Homo sapiens HIBCH (3-hydroxyisobutyryl-CoA hydrolase, mitochondrial) [Q6NVY1] (entries 1 to 246 of 987)

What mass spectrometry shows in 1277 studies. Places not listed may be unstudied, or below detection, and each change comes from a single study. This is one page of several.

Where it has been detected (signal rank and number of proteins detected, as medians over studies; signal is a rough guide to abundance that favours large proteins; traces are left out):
kidney tubulointerstitium  no. 150 of 6800 (1 study)
kidney tubules  no. 180 of 5000 (1 study)
kidney cortex  no. 190 of 4600 (2 studies, 130 to 250)
liver spheroids  no. 220 of 3700 (2 studies, 190 to 260)
kidney  no. 200 of 2700 (10 studies, middle half 140 to 230)
hepatocytes  no. 230 of 3500 (7 studies, 160 to 300)
differentiated neural progenitor cells  no. 310 of 5900 (1 study)
liver  no. 310 of 4700 (21 studies, middle half 260 to 490)
skin tumor  no. 360 of 6500 (1 study)
K029A cells  no. 410 of 6600 (1 study)
pancreas  no. 350 of 4500 (5 studies, 340 to 750)
primary hepatocytes  no. 370 of 4900 (3 studies, 320 to 610)
midbrain organoids  no. 430 of 6300 (1 study)
occipital artery  no. 360 of 4200 (1 study)
hepatocyte spheroids  no. 320 of 3200 (3 studies, 230 to 360)
right atrium  no. 410 of 5200 (2 studies)
tubulointerstitium  no. 210 of 1300 (1 study)
anterior lens capsule  no. 450 of 5500 (1 study)
temporal artery  no. 400 of 4200 (1 study)
proximal tubular epithelial cells  no. 500 of 6400 (1 study)
NCI-H929 cells  no. 600 of 8500 (1 study)
valve interstitial cells  no. 580 of 7600 (1 study)
adrenal gland  no. 540 of 6300 (3 studies, 57 to 610)
soleus muscle  no. 470 of 4700 (2 studies, 310 to 620)
colon goblet cells  no. 570 of 6800 (1 study)
pancreatic β-like cell spheroids  no. 340 of 2400 (1 study)
T2 cells  no. 480 of 4700 (1 study)
exocrine pancreas  no. 550 of 5800 (2 studies, 420 to 690)
LS180 cells  no. 780 of 11000 (1 study)
left atrium  no. 560 of 5300 (1 study)
patient-derived tumoroids  no. 630 of 6600 (1 study)
astrocytes  no. 610 of 5600 (1 study)
left ventricle  no. 600 of 5000 (5 studies, 440 to 780)
adipocytes  no. 530 of 3700 (2 studies, 400 to 660)
enteroids  no. 700 of 6300 (1 study)
rectal cancer  no. 560 of 4000 (1 study)
jejunal enterocytes  no. 700 of 6200 (1 study)
skeletal muscle fibers  no. 440 of 2400 (5 studies, 370 to 560)
SW1463 cells  no. 830 of 8600 (1 study)
craniopharyngioma  no. 540 of 3600 (1 study)
293T cells (Homo sapiens with Severe acute respiratory syndrome coronavirus 2)  no. 800 of 7600 (1 study)
VL-17A cells  no. 730 of 6100 (1 study)
TT cells  no. 850 of 8100 (1 study)
ileum  no. 570 of 3500 (1 study)
gastric tumor tissue  no. 370 of 1500 (1 study)
OVCAR-3 cells  no. 900 of 8700 (2 studies, 630 to 1200)
synovial membrane  no. 810 of 7000 (1 study)
LS1034 cells  no. 870 of 7900 (1 study)
astrocytes (Homo sapiens with Human immunodeficiency virus 1 with Severe acute respiratory syndrome coronavirus 2)  no. 730 of 5600 (1 study)
induced hepatocytes  no. 750 of 5900 (1 study)
CD8+ CAR-T cells  no. 790 of 6400 (1 study)
subcutaneous adipose tissue  no. 560 of 3100 (4 studies, 380 to 1500)
pancreatic islets  no. 680 of 4700 (3 studies, 300 to 750)
HBLAK cells  no. 500 of 2400 (1 study)
OV231 cells  no. 860 of 7200 (1 study)
bone marrow plasma cells  no. 720 of 4900 (2 studies, 630 to 810)
astrocytes (Homo sapiens with Severe acute respiratory syndrome coronavirus 2)  no. 760 of 5600 (1 study)
endometrium  no. 650 of 4000 (1 study)
lymphoma cell lines  no. 1000 of 9100 (1 study)
hippocampal graft (Homo sapiens with Mus musculus)  no. 920 of 7600 (1 study)
Calu-3 cells  no. 910 of 7400 (2 studies, 830 to 1000)
heart left ventricle  no. 590 of 3100 (5 studies, 260 to 1200)
A2780 cells  no. 920 of 7300 (3 studies, 850 to 1700)
oocytes  no. 470 of 1900 (1 study)
muscle-tendon tissue  no. 590 of 3000 (1 study)
visceral adipose tissue  no. 510 of 2300 (3 studies, 400 to 610)
2-cell embryo  no. 850 of 6100 (1 study)
pancreatic tumor  no. 950 of 7600 (3 studies, 680 to 1100)
acute myeloid leukemia cells  no. 710 of 4300 (1 study)
KM12L4a cells  no. 820 of 5600 (1 study)
intestinal epithelial cell monolayers  no. 820 of 5500 (1 study)
iPSC-derived retinal pigment epithelium  no. 960 of 7600 (1 study)
HEK293T cells (Homo sapiens with Severe acute respiratory syndrome coronavirus 2)  no. 810 of 5200 (1 study)
differentiated neurons  no. 630 of 3200 (1 study)
thoracic aorta  no. 930 of 6800 (1 study)
BT-20 cells  no. 880 of 6000 (2 studies, 730 to 1000)
Caco-2 cells  no. 790 of 4900 (6 studies, 480 to 1200)
nasal epithelium ALI culture (Homo sapiens with Severe acute respiratory syndrome coronavirus 2)  no. 740 of 4300 (1 study)
choroid plexus organoids  no. 900 of 6300 (1 study)
NALM-6 cells  no. 1000 of 8100 (1 study)
right ventricle myocardium  no. 580 of 2600 (1 study)
iPSC-derived cardiac cells  no. 950 of 6800 (1 study)
N/TERT-1 keratinocytes  no. 950 of 6900 (1 study)
heart  no. 610 of 2800 (5 studies, 380 to 1700)
iPSC-derived cardioids  no. 780 of 4600 (1 study)
Ewing sarcoma xenograft tumors (Homo sapiens with Mus musculus)  no. 870 of 5600 (1 study)
nasal epithelium ALI culture  no. 760 of 4300 (1 study)
Huh7 cells (Homo sapiens with SARS coronavirus)  no. 940 of 6500 (1 study)
MDA-MB-415 cells  no. 750 of 4000 (1 study)
colon mucosa  no. 720 of 3700 (4 studies, 520 to 780)
substantia nigra  no. 830 of 4800 (3 studies, 650 to 1100)
granulosa cells  no. 760 of 4000 (4 studies, 610 to 3300)
stem cell-derived cardiomyocyte aggregates  no. 760 of 4000 (1 study)
RT-112 cells  no. 620 of 2600 (1 study)
adipose tissue mast cells  no. 660 of 3000 (1 study)
adrenal medulla  no. 600 of 2400 (1 study)
glomeruli  no. 530 of 1900 (3 studies, 450 to 940)
liver metastasis  no. 1000 of 7000 (1 study)
AML cells  no. 960 of 6000 (3 studies, 830 to 1000)
KM12C cells  no. 1000 of 6800 (1 study)
ovarian carcinoma  no. 820 of 4400 (1 study)
retina  no. 800 of 4100 (2 studies, 520 to 1100)
colon  no. 820 of 4400 (7 studies, 640 to 1400)
LGG275 astrocytoma cells  no. 910 of 5300 (1 study)
RH36 cells  no. 810 of 4300 (1 study)
prostate cancer organoids  no. 1100 of 7100 (1 study)
type 2 skeletal muscle fibers  no. 550 of 1900 (1 study)
PSN1 cells  no. 1200 of 8900 (1 study)
LNCaP AI cells  no. 1000 of 6700 (1 study)
cultured cancer cells  no. 1200 of 8300 (1 study)
mobilized peripheral blood CD34+ cells  no. 1200 of 8300 (1 study)
PEO1 cells  no. 1000 of 6300 (1 study)
cultured adipocytes  no. 990 of 6000 (1 study)
HepaRG cells  no. 600 of 2200 (3 studies, 470 to 640)
leukemic stem/progenitor cells  no. 1100 of 7800 (1 study)
retinal pigment epithelium  no. 1100 of 7100 (1 study)
pelvis bone marrow  no. 950 of 5500 (1 study)
RD cells  no. 1100 of 7700 (2 studies, 700 to 1600)
451Lu cells  no. 810 of 4000 (1 study)
AML blasts  no. 990 of 5800 (2 studies, 720 to 1300)
peripheral blood leukocytes  no. 830 of 4100 (1 study)
thyroid gland  no. 820 of 4000 (3 studies, 560 to 980)
iPSC-derived astrocytes  no. 1100 of 6800 (4 studies, 340 to 2400)
U1 cells (Homo sapiens with Human immunodeficiency virus 1)  no. 1000 of 6400 (1 study)
Calu-3 cells (Homo sapiens with Severe acute respiratory syndrome coronavirus 2)  no. 1100 of 7400 (4 studies, 1000 to 1600)
ovarian tumor  no. 1100 of 7300 (3 studies, 980 to 1200)
jejunal mucosa  no. 1100 of 6400 (1 study)
skeletal muscle  no. 610 of 2100 (17 studies, middle half 410 to 690)
CD34+ hematopoietic stem/progenitor cells  no. 1100 of 7000 (1 study)
NCI-H23 cells  no. 970 of 5400 (2 studies, 750 to 1200)
Huh7 cells (Homo sapiens with Severe acute respiratory syndrome coronavirus 2)  no. 1000 of 5900 (2 studies, 820 to 1200)
metastatic pancreatic ductal adenocarcinoma tumor  no. 1100 of 7000 (1 study)
prefrontal cortex  no. 950 of 5100 (2 studies, 760 to 1100)
cerebral cortex  no. 990 of 5500 (5 studies, 700 to 1500)
interventricular septum  no. 990 of 5400 (1 study)
brainstem  no. 850 of 4000 (1 study)
NB1 cells  no. 1200 of 8300 (2 studies, 1100 to 1400)
pancreatic duct-like organoids  no. 970 of 5200 (2 studies, 840 to 1100)
cerebral organoids  no. 1000 of 5700 (8 studies, middle half 870 to 1400)
Caco-2 cells (Homo sapiens with Severe acute respiratory syndrome coronavirus 2)  no. 970 of 5100 (4 studies, 800 to 1200)
proximal colon  no. 540 of 1600 (1 study)
iPSC-derived neural cells  no. 1300 of 8300 (1 study)
brown adipocytes  no. 760 of 3100 (1 study)
iPSC-derived cardiomyocytes  no. 1100 of 6000 (7 studies, 780 to 1900)
GSC456 glioblastoma stem cells  no. 1200 of 7000 (1 study)
breast  no. 1100 of 5900 (3 studies, 630 to 1200)
osteoblasts  no. 1200 of 7100 (1 study)
germinal vesicle oocytes  no. 1100 of 6000 (1 study)
pheochromocytoma cells  no. 840 of 3600 (1 study)
EGI-1 cells  no. 1100 of 5800 (1 study)
endothelial colony forming cells  no. 1300 of 8300 (1 study)
transplanted colon organoids  no. 970 of 4700 (1 study)
Capan-2 cells  no. 990 of 4900 (1 study)
exocrine pancreas parenchyma  no. 700 of 2500 (1 study)
type 1 skeletal muscle fibers  no. 620 of 1900 (1 study)
left ventricle myocardium  no. 750 of 2700 (2 studies, 680 to 810)
LNCaP cells  no. 1100 of 6000 (7 studies, 620 to 1600)
kidney tubular epithelial cells  no. 1400 of 9200 (1 study)
blastocyst  no. 1100 of 5800 (1 study)
osteosarcoma cells  no. 1200 of 7100 (1 study)
Hs 766T cells  no. 750 of 2700 (1 study)
neural progenitor cells  no. 1200 of 7300 (3 studies, 1100 to 1600)
terminal ileum  no. 570 of 1500 (1 study)
H441 cells  no. 1300 of 7600 (3 studies, 560 to 1800)
T-ALL cells  no. 1300 of 7500 (1 study)
HCC1937 cells  no. 940 of 4100 (1 study)
MEL202 R625G-DEG cells  no. 1300 of 7900 (1 study)
iPSC-derived cortical neurons  no. 1100 of 5500 (2 studies, 960 to 1200)
esophagus  no. 870 of 3400 (5 studies, 620 to 1600)
right atrial appendage  no. 940 of 3900 (1 study)
ascending colon  no. 720 of 2300 (1 study)
pancreatic tumor epithelium  no. 850 of 3200 (1 study)
BT40 cells  no. 1000 of 4600 (1 study)
SK-MEL-28 cells  no. 1300 of 7000 (2 studies, 1200 to 1300)
HepG2 cells  no. 1200 of 5800 (21 studies, middle half 980 to 1800)
gastric cancer cell lines  no. 1300 of 7500 (1 study)
urothelial tumoroids  no. 930 of 3800 (1 study)
fibroblasts (Homo sapiens with Human betaherpesvirus 5)  no. 1200 of 6900 (1 study)
limbal epithelial stem cells  no. 970 of 4100 (1 study)
intestinal organoid monolayers (Homo sapiens with microbial community)  no. 1200 of 6300 (1 study)
medulloblastoma  no. 1300 of 7700 (2 studies, 1300 to 1400)
low-grade serous ovarian carcinoma cell lines  no. 1100 of 5500 (1 study)
tumor  no. 1200 of 6200 (1 study)
Huh7 cells (Homo sapiens with MERS coronavirus)  no. 1300 of 6900 (1 study)
bladder cancer cell lines  no. 1100 of 4900 (1 study)
brain  no. 1000 of 4700 (5 studies, 460 to 2100)
liver endothelial cells  no. 1400 of 8400 (1 study)
skull bone marrow  no. 1000 of 4300 (1 study)
GP2d cells  no. 1200 of 6200 (1 study)
distal colon  no. 610 of 1600 (1 study)
293T cells  no. 1100 of 5400 (2 studies, 740 to 1500)
RPMI-8226 cells  no. 1100 of 4900 (3 studies, 420 to 1400)
skin organoid epidermis  no. 1300 of 7100 (1 study)
HaCaT cells (Homo sapiens with Human alphaherpesvirus 1)  no. 1200 of 5800 (1 study)
JJN-3 cells  no. 1400 of 8400 (1 study)
pancreatic stellate cells  no. 1000 of 4200 (1 study)
medulloblastoma tumor  no. 1400 of 8300 (1 study)
dorsolateral prefrontal cortex  no. 840 of 2800 (1 study)
WM239A cells  no. 1300 of 7200 (1 study)
esophageal epithelium  no. 800 of 2500 (1 study)
cortical organoids  no. 1100 of 4900 (4 studies, 830 to 1900)
iPSC-derived endothelial cells  no. 1300 of 6700 (1 study)
induced neurons  no. 1200 of 5900 (5 studies, 98 to 1700)
gastric tumor tissue immune cells  no. 650 of 1600 (1 study)
iris  no. 850 of 2800 (1 study)
testis  no. 1000 of 3900 (2 studies, 890 to 1100)
stem cell-derived cerebral organoids  no. 1200 of 5600 (1 study)
synovial fibroblasts  no. 1300 of 6000 (1 study)
telencephalic organoids  no. 1300 of 5900 (1 study)
KYSE-270 cells  no. 1500 of 8300 (1 study)
HFFF2 cells (Homo sapiens with Human betaherpesvirus 5)  no. 1400 of 6800 (1 study)
chronic lymphocytic leukemia cells  no. 1000 of 3800 (3 studies, 320 to 1200)
SH-SY5Y cells  no. 1400 of 7500 (13 studies, middle half 1300 to 1800)
dermal microvascular endothelial cells  no. 1400 of 6700 (2 studies, 1100 to 1600)
myospheres  no. 820 of 2500 (1 study)
iPSC-derived astrocytes (Homo sapiens with JC polyomavirus)  no. 1400 of 7600 (1 study)
colorectal tumor  no. 1100 of 4000 (5 studies, 860 to 2500)
stem cell-derived islets  no. 1100 of 4700 (1 study)
NCI-H660 cells  no. 1600 of 9500 (1 study)
skin-derived mast cells  no. 1100 of 4100 (1 study)
CD4+ CAR-T cells  no. 1200 of 5100 (1 study)
pancreatic neuroendocrine neoplasm  no. 1400 of 7000 (1 study)
Expi293F cells  no. 980 of 3400 (1 study)
colorectal cancer organoids  no. 1100 of 4600 (4 studies, 400 to 1300)
HFFF2 cells  no. 1400 of 6700 (1 study)
pericytes  no. 1400 of 6500 (1 study)
hepatic progenitor cells  no. 980 of 3400 (1 study)
melanoma  no. 1400 of 7300 (3 studies, 970 to 2700)
hippocampus  no. 1100 of 4100 (4 studies, 790 to 1900)
hESC-derived organoids  no. 1400 of 7200 (1 study)
HEL92.1.7 cells  no. 1300 of 5800 (1 study)
embryonic stem cells  no. 1400 of 7100 (6 studies, 1100 to 2100)
peripheral blood mononuclear cells  no. 1300 of 6100 (4 studies, 1100 to 1800)
premotor cortex  no. 1000 of 3700 (1 study)
breast tumor  no. 1100 of 4100 (7 studies, 600 to 1400)
Hs 578T cells  no. 1300 of 5800 (1 study)
CD4+CCR6+ T cells  no. 1200 of 5000 (1 study)
cardiac endothelial cells  no. 1600 of 8400 (1 study)
BT-474 cells  no. 1300 of 5800 (4 studies, 1000 to 2400)
HFFF-TERT fibroblasts (Homo sapiens with Human betaherpesvirus 5)  no. 1400 of 7000 (2 studies, 1300 to 1600)
A-498 cells  no. 1500 of 7400 (1 study)
UPMD2 cells  no. 980 of 3200 (1 study)
peripheral blood leukemia cells  no. 1300 of 5600 (3 studies, 1100 to 1400)
MEG-01 cells  no. 1500 of 7300 (2 studies, 1100 to 1900)
HAP1 cells  no. 1500 of 7000 (12 studies, middle half 1200 to 1700)
HLE-B3 cells  no. 1200 of 4600 (1 study)